**ZNF664 (Zinc finger protein 664) in Homo sapiens [Q8N3J9]**

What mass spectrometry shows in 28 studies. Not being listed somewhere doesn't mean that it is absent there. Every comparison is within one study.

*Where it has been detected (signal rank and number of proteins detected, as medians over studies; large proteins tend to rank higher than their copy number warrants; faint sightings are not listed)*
* MOLM-13 cells | rank 2300 of 3800 (1 study)
* Merkel cell carcinoma xenograft tumor (Homo sapiens with Mus musculus) | rank 4300 of 11000 (1 study)
* SK-MEL-28 cells | rank 5800 of 11000 (1 study)
* iPSC-derived cardiomyocytes | rank 5100 of 8600 (2 studies, 3800 to 6500)
* MEL202 R625G-DEG cells | rank 5000 of 7900 (1 study)
* HMy2.C1R cells | rank 5200 of 7700 (1 study)
* HEK293 cells | rank 6000 of 9300 (2 studies, 4700 to 7200)
* HCT116 cells | rank 7300 of 11000 (1 study)

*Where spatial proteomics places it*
* nucleus | NCI-H1975 cells, NCI-H2009 cells, iNeurons

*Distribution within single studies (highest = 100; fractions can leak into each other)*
* CAL-51 cells 100, HCC1419 cells 94, MCF7 cells 78, HCC1143 cells 73, down to MDA-MB-157 cells 39
* fractions of neural stem cells: nucleus 100, whole 51, cytosol 25

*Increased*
* embryoid bodies differentiated from human H9 embryonic stem cells vs human H9 embryonic stem cells | embryoid body differentiation vs undifferentiated stem cells | 2-fold (n=3)
* embryoid bodies differentiated from human HS980 embryonic stem cells vs human HS980 embryonic stem cells | embryoid body differentiation vs undifferentiated stem cells | 1.7-fold (n=3)
* human iPSC-derived cells carrying doxycycline-inducible NGN2, cultured feeder-free | day 7 of neuronal induction vs undifferentiated iPSCs | 1.9-fold (n=3)
* human iPSC-derived cells carrying doxycycline-inducible NGN2, cultured feeder-free | day 14 of neuronal induction vs undifferentiated iPSCs | 2.3-fold (n=3)
* human KOLF2.1J iPSCs differentiated into neurons in culture | day 3 of neuronal differentiation vs undifferentiated iPSCs | 2.9-fold (n=5)
* human KOLF2.1J iPSCs differentiated into neurons in culture | day 7 of neuronal differentiation vs undifferentiated iPSCs | 6.4-fold (n=5)
* human KOLF2.1J iPSCs differentiated into neurons in culture | day 10 of neuronal differentiation vs undifferentiated iPSCs | 4.3-fold (n=5)
* human KOLF2.1J iPSCs differentiated into neurons in culture | day 14 of neuronal differentiation vs undifferentiated iPSCs | 3-fold (n=5)
* human KOLF2.1J iPSCs differentiated into neurons in culture | day 21 of neuronal differentiation vs undifferentiated iPSCs | 2.9-fold (n=5)
* human naive pluripotent stem cells differentiated in 2D culture toward trophectoderm | 2% DMSO vs N2B27 medium without DMSO | 1.7-fold

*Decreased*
* human Calu-3 cells | SARS-CoV-2 infection (24 h) vs mock | 1.3-fold (n=3)
* human neural stem cells differentiated in culture for 14 days vs human neural stem cells in culture | 14 days of differentiation (PBS) vs undifferentiated | 2.1-fold (n=3)
* human HEK293 wild-type cells | hypoxia (1% O2, 1 week) vs normoxia (21% O2) | 1.7-fold (n=3)
* CD34-positive hematopoietic stem cells from mobilized peripheral blood of healthy donors, expanded in vitro | 14 days on 2D polystyrene vs day 0 | 3.6-fold (n=4)
* CD34-positive hematopoietic stem cells from mobilized peripheral blood of healthy donors, expanded in vitro | 14 days on 3D PDMS scaffolds vs day 0 | 5.3-fold (n=4)
* human induced pluripotent stem cells differentiated into keratinocytes in culture | passage 0 vs day 17 of differentiation | 1.6-fold (n=5)
* human MCF7 breast cancer cells | long-term estrogen-deprived (LTED) vs parental, both serum-starved and unstimulated | 3.5-fold (n=3)
* human MCF7 breast cancer cells | tamoxifen-resistant (TAMR) vs parental, both serum-starved and unstimulated | 3.4-fold (n=3)
* human NCI-H1944 lung adenocarcinoma cells | IFN-γ (24 h) vs no IFN-γ, both with negative control siRNA | 1.4-fold (n=3)
* human NCI-H660 cells | compound T (48 h) vs DMSO | 2.2-fold (n=3)
* human RD embryonal rhabdomyosarcoma cells | STAU1 knockdown vs control | 1.5-fold (n=3)
* human SH-SY5Y neuroblastoma cells | differentiation for 10 days vs undifferentiated, wild type | 2.2-fold (n=3)

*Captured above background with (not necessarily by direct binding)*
* GFP pull-downs from human cells | full-length MKLP2-GFP pull-down vs GFP alone | quantified only in MKLP2 full-length (n=3)
* anti-Strep pull-downs from human HEK293 Flp-In T-REx cells inducibly expressing SH-tagged bait | SH-SZT2 pull-down (starved) vs SH-GFP pull-down | 16-fold (n=6)
* streptavidin pull-downs of biotinylated proteins from human RKO cells expressing TurboID-TRIM52 vs streptavidin pull-downs of biotinylated proteins from human RKO cells expressing TurboID-EGFP | TurboID-TRIM52 pull-down vs TurboID-EGFP pull-down, both with epoxomicin | quantified only in TRIM52 epoxomicin (n=3)

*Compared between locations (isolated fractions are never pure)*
* human neural stem cells | nucleus vs whole cell input | 1.8-fold higher (n=4)
* human neural stem cells | nucleus vs cytosol | 4.1-fold higher (n=4)